# Bos taurus CBX3 protein (CBX3) [A6H7C4]

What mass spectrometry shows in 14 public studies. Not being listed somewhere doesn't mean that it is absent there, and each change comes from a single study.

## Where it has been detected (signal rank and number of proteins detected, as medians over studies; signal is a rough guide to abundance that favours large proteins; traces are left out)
- cumulus cells; no. 240 of 2100 (1 study)
- submandibular gland; no. 530 of 3100 (1 study)
- corpus luteum; no. 670 of 1700 (1 study)
- testis; no. 1100 of 4400 (1 study)
- milk somatic cells; no. 720 of 1500 (1 study)
- granulosa cells; no. 1400 of 4100 (1 study)
- blastocyst; no. 1100 of 2300 (1 study)
- rumen epithelium; no. 1400 of 3000 (1 study)
- peripheral blood lymphocytes; no. 1100 of 1900 (1 study)
- myoblasts; no. 1900 of 4800 (1 study)
- arcuate nucleus; no. 1900 of 4300 (1 study)
- MDBK cells; no. 1800 of 3100 (1 study)
- MDBK cells (Bos taurus with Caprine alphaherpesvirus 1); no. 1900 of 3100 (1 study)
- kidney; no. 2600 of 5200 (1 study)

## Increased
- blastocyst vs 8-12 cell stage, in pools of 4 in vivo-developed embryos from Holstein donor cows: quantified only in blastocyst (n=4)

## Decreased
- conventional differentiation medium vs undifferentiated myoblasts in myoblast medium, in primary bovine myoblast lines derived from skeletal muscle and expanded in culture: 2× (n=2)